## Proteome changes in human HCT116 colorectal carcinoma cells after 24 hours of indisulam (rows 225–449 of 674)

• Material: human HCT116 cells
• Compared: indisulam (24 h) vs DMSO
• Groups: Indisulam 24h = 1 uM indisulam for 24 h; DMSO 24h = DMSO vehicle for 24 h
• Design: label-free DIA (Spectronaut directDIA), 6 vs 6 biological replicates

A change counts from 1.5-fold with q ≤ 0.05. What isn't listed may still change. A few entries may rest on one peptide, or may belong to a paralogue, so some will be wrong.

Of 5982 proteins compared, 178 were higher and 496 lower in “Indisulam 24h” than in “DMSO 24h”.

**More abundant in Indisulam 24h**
gene,accession,protein,factor,q
GTPBP6,O43824,Putative GTP-binding protein 6,1.7×,0.0008
EP300,Q09472,Histone acetyltransferase p300,1.6×,0.0005
NEBL/NEB,O76041,Nebulette,1.6×,0.02
RPL26L1,Q9UNX3,Ribosomal protein uL24-like,1.6×,0.01
EARS2,Q5JPH6,"Nondiscriminating glutamyl-tRNA synthetase EARS2, mitochondrial",1.6×,5e-09
KIAA1143,Q96AT1,Uncharacterized protein KIAA1143,1.6×,1e-06
TCERG1,O14776,Transcription elongation regulator 1,1.6×,2e-09
SLBP,Q14493,Histone RNA hairpin-binding protein,1.6×,1e-06
HMCES,Q96FZ2,Abasic site processing protein HMCES,1.6×,0.0006
EBP,Q15125,"3-beta-hydroxysteroid-Delta(8),Delta(7)-isomerase",1.6×,4e-05
MDK,P21741,Midkine,1.6×,0.01
SUMO2,P61956,Small ubiquitin-related modifier 2,1.6×,4e-05
ATP6AP2,O75787,Renin receptor,1.6×,3e-05
COX8A,P10176,"Cytochrome c oxidase subunit 8A, mitochondrial",1.6×,2e-05
RBM19,Q9Y4C8,Probable RNA-binding protein 19,1.6×,3e-05
RLIG1,Q8N999,RNA ligase 1,1.6×,3e-07
FKBP2,P26885,Peptidyl-prolyl cis-trans isomerase FKBP2,1.6×,7e-05
YIF1A,O95070,Protein YIF1A,1.6×,0.003
DNAJC30,Q96LL9,"DnaJ homolog subfamily C member 30, mitochondrial",1.6×,2e-05
FBXO21,O94952,F-box only protein 21,1.6×,0.04
PIGBOS1,A0A0B4J2F0,Protein PIGBOS1,1.6×,0.03
RPRD1A,Q96P16,Regulation of nuclear pre-mRNA domain-containing protein 1A,1.6×,9e-08
SLC16A7,O60669,Monocarboxylate transporter 2,1.6×,0.02
CCNB2,O95067,G2/mitotic-specific cyclin-B2,1.6×,3e-05
EPM2AIP1,Q7L775,EPM2A-interacting protein 1,1.6×,0.007
CPSF7,Q8N684,Cleavage and polyadenylation specificity factor subunit 7,1.6×,2e-09
TRAM1,Q15629,Translocating chain-associated membrane protein 1,1.6×,0.02
MED13L,Q71F56,Mediator of RNA polymerase II transcription subunit 13-like,1.6×,0.008
ZNF568,Q3ZCX4,Zinc finger protein 568,1.6×,0.0005
CLDN3,O15551,Claudin-3,1.6×,0.02
CD276,Q5ZPR3,CD276 antigen,1.6×,0.008
CLOCK,O15516,Circadian locomoter output cycles protein kaput,1.6×,0.006
HNRNPA1L2,Q32P51,Heterogeneous nuclear ribonucleoprotein A1-like 2,1.6×,0.004
METTL21A,Q8WXB1,Protein N-lysine methyltransferase METTL21A,1.6×,0.03
ARHGEF5,Q12774,Rho guanine nucleotide exchange factor 5,1.6×,0.001
BRAF,P15056,Serine/threonine-protein kinase B-raf,1.6×,0.0002
BMAL1,O00327,Basic helix-loop-helix ARNT-like protein 1,1.6×,0.006
ALG3,Q92685,"Dol-P-Man:Man(5)GlcNAc(2)-PP-Dol alpha-1,3-mannosyltransferase",1.6×,0.03
DMAC1,Q96GE9,Distal membrane-arm assembly complex protein 1,1.5×,8e-06
ZC3H13,Q5T200,Zinc finger CCCH domain-containing protein 13,1.5×,2e-07
SRRM2,Q9UQ35,Serine/arginine repetitive matrix protein 2,1.5×,1e-08
ZNF320/ZNF888/ZNF28/…,A2RRD8,Zinc finger protein 320,1.5×,0.001
PAPOLG,Q9BWT3,Poly(A) polymerase gamma,1.5×,0.02
SDHAF3,Q9NRP4,"Succinate dehydrogenase assembly factor 3, mitochondrial",1.5×,2e-06
WRAP53,Q9BUR4,Telomerase Cajal body protein 1,1.5×,0.02
TANK,Q92844,TRAF family member-associated NF-kappa-B activator,1.5×,0.01
ZC3H4,Q9UPT8,Zinc finger CCCH domain-containing protein 4,1.5×,1e-05
SF1,Q15637,Splicing factor 1,1.5×,5e-09
CRNKL1,Q9BZJ0,Crooked neck-like protein 1,1.5×,1e-08
FDX1,P10109,"Adrenodoxin, mitochondrial",1.5×,2e-06
CEP85,Q6P2H3,Centrosomal protein of 85 kDa,1.5×,1e-06
BRD4,O60885,Bromodomain-containing protein 4,1.5×,1e-07
DHCR24,Q15392,Delta(24)-sterol reductase,1.5×,2e-05
SON,P18583,Protein SON,1.5×,3e-09
DERPC,P0CG12,Decreased expression in renal and prostate cancer protein,1.5×,9e-06
CD320,Q9NPF0,CD320 antigen,1.5×,8e-07
ARID4B,Q4LE39,AT-rich interactive domain-containing protein 4B,1.5×,0.0004
NUDCD3,Q8IVD9,NudC domain-containing protein 3,1.5×,2e-07
SMIM12,Q96EX1,Small integral membrane protein 12,1.5×,0.0004
TIMM8B,Q9Y5J9,Mitochondrial import inner membrane translocase subunit Tim8 B,1.5×,0.005
STMN3,Q9NZ72,Stathmin-3,1.5×,0.004
SP100,P23497,Nuclear autoantigen Sp-100,1.5×,2e-07
FBXO30,Q8TB52,F-box only protein 30,1.5×,0.0003
MAGED1,Q9Y5V3,Melanoma-associated antigen D1,1.5×,0.03
S100A6,P06703,Protein S100-A6,1.5×,5e-06
RBM25,P49756,RNA-binding protein 25,1.5×,6e-07

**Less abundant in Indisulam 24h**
gene,protein_id,name,factor,q
DESI1,Q6ICB0,Desumoylating isopeptidase 1,2.2×,6e-08
THEM4,Q5T1C6,Acyl-coenzyme A thioesterase THEM4,2.2×,0.004
GTF2H1,P32780,General transcription factor IIH subunit 1,2.2×,0.0005
SMAP2,Q8WU79,Stromal membrane-associated protein 2,2.2×,9e-05
APPL2,Q8NEU8,DCC-interacting protein 13-beta,2.2×,0.001
RGPD5,Q99666,RANBP2-like and GRIP domain-containing protein 5/6,2.2×,0.002
HUS1,O60921,Checkpoint protein HUS1,2.2×,0.04
H2BC26,Q8N257,Histone H2B type 3-B,2.2×,0.0007
TMEM223,A0PJW6,Transmembrane protein 223,2.2×,4e-05
ARAP1,Q96P48,"Arf-GAP with Rho-GAP domain, ANK repeat and PH domain-containing protein 1",2.2×,7e-05
PEX3,P56589,Peroxisomal biogenesis factor 3,2.2×,0.001
TRAPPC1,Q9Y5R8,Trafficking protein particle complex subunit 1,2.2×,0.0005
EZH2,Q15910,Histone-lysine N-methyltransferase EZH2,2.2×,2e-06
IFT27,Q9BW83,Intraflagellar transport protein 27 homolog,2.2×,2e-07
TARS2,Q9BW92,"Threonine--tRNA ligase, mitochondrial",2.2×,0.003
RPUSD3,Q6P087,Mitochondrial mRNA pseudouridine synthase RPUSD3,2.2×,7e-05
LRRC42,Q9Y546,Leucine-rich repeat-containing protein 42,2.1×,0.01
MTERF4,Q7Z6M4,"Transcription termination factor 4, mitochondrial",2.1×,0.0006
FRYL,O94915,Protein furry homolog-like,2.1×,2e-07
CEP43,O95684,Centrosomal protein 43,2.1×,0.0004
DGKI/DGKZ,O75912,Diacylglycerol kinase iota,2.1×,0.01
DHRS3,O75911,Short-chain dehydrogenase/reductase 3,2.1×,0.009
CCDC85C,A6NKD9,Coiled-coil domain-containing protein 85C,2.1×,0.0007
PIBF1,Q8WXW3,Progesterone-induced-blocking factor 1,2.1×,0.002
CDC45,O75419,Cell division control protein 45 homolog,2.1×,0.0006
METAP1D,Q6UB28,"Methionine aminopeptidase 1D, mitochondrial",2.1×,0.04
PHLDB1,Q86UU1,Pleckstrin homology-like domain family B member 1,2.1×,0.005
RRP8,O43159,Ribosomal RNA-processing protein 8,2.1×,0.0002
CCNYL1,Q8N7R7,Cyclin-Y-like protein 1,2.1×,5e-05
GALT,P07902,Galactose-1-phosphate uridylyltransferase,2.1×,0.0001
GINS2,Q9Y248,DNA replication complex GINS protein PSF2,2.1×,0.0002
CTDSP1,Q9GZU7,Carboxy-terminal domain RNA polymerase II polypeptide A small phosphatase 1,2.1×,2e-05
EREG,O14944,Proepiregulin,2.1×,5e-06
LRRC41,Q15345,Leucine-rich repeat-containing protein 41,2.1×,2e-05
ADAM17,P78536,Disintegrin and metalloproteinase domain-containing protein 17,2.1×,7e-07
RABGAP1L,Q5R372,Rab GTPase-activating protein 1-like,2.1×,0.006
PLSCR1,O15162,Phospholipid scramblase 1,2.1×,2e-06
PDCD4,Q53EL6,Programmed cell death protein 4,2.1×,7e-07
MST1R,Q04912,Macrophage-stimulating protein receptor,2.1×,0.0006
Q6ZSR9,Q6ZSR9,Uncharacterized protein FLJ45252,2.1×,0.005
CIB1,Q99828,Calcium and integrin-binding protein 1,2.1×,1e-06
TRPT1,Q86TN4,tRNA 2'-phosphotransferase 1,2.1×,3e-05
PLAU,P00749,Urokinase-type plasminogen activator,2.1×,0.03
FANCA,O15360,Fanconi anemia group A protein,2.1×,0.007
USP8,P40818,Ubiquitin carboxyl-terminal hydrolase 8,2.1×,1e-07
USE1,Q9NZ43,Vesicle transport protein USE1,2×,8e-05
COX19,Q49B96,Cytochrome c oxidase assembly protein COX19,2×,2e-07
HJURP,Q8NCD3,Holliday junction recognition protein,2×,0.0002
GUF1,Q8N442,"Translation factor GUF1, mitochondrial",2×,8e-06
TPRN,Q4KMQ1,Taperin,2×,0.03
PKP4,Q99569,Plakophilin-4,2×,0.03
RNF181,Q9P0P0,E3 ubiquitin-protein ligase RNF181,2×,2e-06
AHCYL1,O43865,S-adenosylhomocysteine hydrolase-like protein 1,2×,1e-08
MDP1,Q86V88,Magnesium-dependent phosphatase 1,2×,0.003
HLTF,Q14527,Helicase-like transcription factor,2×,1e-07
TRAF7,Q6Q0C0,E3 ubiquitin-protein ligase TRAF7,2×,0.007
IPO13,O94829,Importin-13,2×,0.003
VRK2,Q86Y07,Serine/threonine-protein kinase VRK2,2×,6e-07
ATP6V0A2,Q9Y487,V-type proton ATPase 116 kDa subunit a 2,2×,0.02
TYMS,P04818,Thymidylate synthase,2×,2e-06
ARMH3,Q5T2E6,Armadillo-like helical domain-containing protein 3,2×,0.0002
FAM177A1,Q8N128,Protein FAM177A1,2×,0.0003
NPC1,O15118,NPC intracellular cholesterol transporter 1,2×,5e-07
ISG20L2,Q9H9L3,Interferon-stimulated 20 kDa exonuclease-like 2,2×,0.0005
DPH3,Q96FX2,Diphthamide biosynthesis protein 3,2×,5e-05
HSD17B7,P56937,3-keto-steroid reductase/17-beta-hydroxysteroid dehydrogenase 7,2×,0.004
NISCH,Q9Y2I1,Nischarin,2×,0.01
MRPL33,O75394,Large ribosomal subunit protein bL33m,2×,0.04
PGM2L1,Q6PCE3,"Glucose 1,6-bisphosphate synthase",2×,0.003
RAB3GAP2,Q9H2M9,Rab3 GTPase-activating protein non-catalytic subunit,2×,3e-08
ESRRA,P11474,Steroid hormone receptor ERR1,2×,0.01
MTRF1L,Q9UGC7,"Peptide chain release factor 1-like, mitochondrial",2×,0.0001
TRADD,Q15628,Tumor necrosis factor receptor type 1-associated DEATH domain protein,2×,4e-05
UPP1,Q16831,Uridine phosphorylase 1,2×,9e-06
DIMT1,Q9UNQ2,Dimethyladenosine transferase,2×,7e-10
COX7B,P24311,"Cytochrome c oxidase subunit 7B, mitochondrial",2×,0.02
HERC4,Q5GLZ8,Probable E3 ubiquitin-protein ligase HERC4,2×,6e-07
NBN,O60934,Nibrin,2×,0.002
NSL1,Q96IY1,Kinetochore-associated protein NSL1 homolog,1.9×,0.0002
SETX,Q7Z333,Probable helicase senataxin,1.9×,0.0002
RUSF1,Q96GQ5,RUS family member 1,1.9×,0.0003
POLA1,P09884,DNA polymerase alpha catalytic subunit,1.9×,4e-08
PPP1R21,Q6ZMI0,Protein phosphatase 1 regulatory subunit 21,1.9×,0.02
KNSTRN,Q9Y448,Small kinetochore-associated protein,1.9×,0.0001
KIF2C,Q99661,Kinesin-like protein KIF2C,1.9×,5e-09
PPIL2,Q13356,RING-type E3 ubiquitin-protein ligase PPIL2,1.9×,3e-05
POLB,P06746,DNA polymerase beta,1.9×,8e-07
PDCD2,Q16342,Programmed cell death protein 2,1.9×,5e-08
TLE5,Q08117,TLE family member 5,1.9×,0.02
FASTKD1,Q53R41,"FAST kinase domain-containing protein 1, mitochondrial",1.9×,0.003
MIS12,Q9H081,Protein MIS12 homolog,1.9×,2e-05
PEX19,P40855,Peroxisomal biogenesis factor 19,1.9×,0.0003
JMJD1C,Q15652,Probable JmjC domain-containing histone demethylation protein 2C,1.9×,0.004
ANAPC7,Q9UJX3,Anaphase-promoting complex subunit 7,1.9×,3e-08
R3HDM4,Q96D70,R3H domain-containing protein 4,1.9×,0.001
IFT74,Q96LB3,Intraflagellar transport protein 74 homolog,1.9×,0.002
PANK1/PANK2/PANK3,Q8TE04,Pantothenate kinase 1,1.9×,0.008
TRAPPC8,Q9Y2L5,Trafficking protein particle complex subunit 8,1.9×,0.002
FANCD2,Q9BXW9,Fanconi anemia group D2 protein,1.9×,6e-07
WDR54,Q9H977,WD repeat-containing protein 54,1.9×,0.009
MAP1LC3B2/MAP1LC3B,A6NCE7,Microtubule-associated protein 1 light chain 3 beta 2,1.9×,2e-06
MPZL2,O60487,Myelin protein zero-like protein 2,1.9×,0.03
CYB561,P49447,Transmembrane ascorbate-dependent reductase CYB561,1.9×,0.005
VPS53,Q5VIR6,Vacuolar protein sorting-associated protein 53 homolog,1.9×,0.01
TBC1D10B,Q4KMP7,TBC1 domain family member 10B,1.9×,2e-05
ITGA2,P17301,Integrin alpha-2,1.9×,2e-09
ANAPC16,Q96DE5,Anaphase-promoting complex subunit 16,1.9×,0.003
ADD3,Q9UEY8,Gamma-adducin,1.9×,4e-07
TASOR,Q9UK61,Protein TASOR,1.9×,2e-05
SIKE1,Q9BRV8,Suppressor of IKBKE 1,1.9×,0.0009
PUSL1,Q8N0Z8,tRNA pseudouridine synthase-like 1,1.9×,0.02
LPCAT3,Q6P1A2,Lysophospholipid acyltransferase 5,1.9×,3e-06
LYRM4,Q9HD34,LYR motif-containing protein 4,1.9×,0.002
ZBTB8OS,Q8IWT0,Protein archease,1.9×,3e-06
USP34,Q70CQ2,Ubiquitin carboxyl-terminal hydrolase 34,1.9×,0.007
MOSPD2,Q8NHP6,Motile sperm domain-containing protein 2,1.9×,0.02
TBCEL,Q5QJ74,Tubulin-specific chaperone cofactor E-like protein,1.9×,0.006
UGGT2,Q9NYU1,UDP-glucose:glycoprotein glucosyltransferase 2,1.8×,0.0003
FIBP,O43427,Acidic fibroblast growth factor intracellular-binding protein,1.8×,0.002
VARS2,Q5ST30,"Valine--tRNA ligase, mitochondrial",1.8×,0.001
CHM,P24386,Rab proteins geranylgeranyltransferase component A 1,1.8×,0.006
NAXD,Q8IW45,ATP-dependent (S)-NAD(P)H-hydrate dehydratase,1.8×,8e-06
IFRD2,Q12894,Interferon-related developmental regulator 2,1.8×,0.001
TOP3A,Q13472,DNA topoisomerase 3-alpha,1.8×,0.0003
KIF2A,O00139,Kinesin-like protein KIF2A,1.8×,7e-10
PHLDB2,Q86SQ0,Pleckstrin homology-like domain family B member 2,1.8×,2e-07
USP24,Q9UPU5,Ubiquitin carboxyl-terminal hydrolase 24,1.8×,7e-07
ACAD8,Q9UKU7,"Isobutyryl-CoA dehydrogenase, mitochondrial",1.8×,0.0001
ARRDC1,Q8N5I2,Arrestin domain-containing protein 1,1.8×,0.03
NCAPD3,P42695,Condensin-2 complex subunit D3,1.8×,0.0001
IKZF5,Q9H5V7,Zinc finger protein Pegasus,1.8×,0.05
CTBS,Q01459,Di-N-acetylchitobiase,1.8×,0.04
DST,Q03001,Dystonin,1.8×,1e-05
FRMD8,Q9BZ67,FERM domain-containing protein 8,1.8×,0.0003
NDC1,Q9BTX1,Nucleoporin NDC1,1.8×,3e-06
UNC119,Q13432,Protein unc-119 homolog A,1.8×,0.0001
SUGP1,Q8IWZ8,SURP and G-patch domain-containing protein 1,1.8×,8e-07
TCAF1,Q9Y4C2,TRPM8 channel-associated factor 1,1.8×,4e-05
YAE1,Q9NRH1,Protein YAE1 homolog,1.8×,0.004
CCND1,P24385,G1/S-specific cyclin-D1,1.8×,0.02
OXLD1,Q5BKU9,Oxidoreductase-like domain-containing protein 1,1.8×,0.02
FOSL1,P15407,Fos-related antigen 1,1.8×,0.0004
SESN2,P58004,Sestrin-2,1.8×,0.0009
OSBPL6,Q9BZF3,Oxysterol-binding protein-related protein 6,1.8×,0.002
STK38,Q15208,Serine/threonine-protein kinase 38,1.8×,0.03
PRR14L/PRR14,Q5THK1,Protein PRR14L,1.8×,0.05
PDLIM2,Q96JY6,PDZ and LIM domain protein 2,1.8×,2e-07
MSTO1,Q9BUK6,Protein misato homolog 1,1.8×,4e-07
LIPA,P38571,Lysosomal acid lipase/cholesteryl ester hydrolase,1.8×,0.0001
PEX5,P50542,Peroxisomal targeting signal 1 receptor,1.8×,2e-07
CYP4F11,Q9HBI6,Cytochrome P450 4F11,1.8×,5e-07
DENND4C,Q5VZ89,DENN domain-containing protein 4C,1.8×,0.0003
TMEM30A,Q9NV96,Cell cycle control protein 50A,1.8×,0.0001
DNAJC21,Q5F1R6,DnaJ homolog subfamily C member 21,1.8×,4e-06
LRRC40,Q9H9A6,Leucine-rich repeat-containing protein 40,1.8×,4e-08
ANAPC5,Q9UJX4,Anaphase-promoting complex subunit 5,1.8×,5e-05
KIN,O60870,DNA/RNA-binding protein KIN17,1.8×,4e-06
GGPS1,O95749,Geranylgeranyl pyrophosphate synthase,1.8×,0.001
ZNF644,Q9H582,Zinc finger protein 644,1.8×,0.01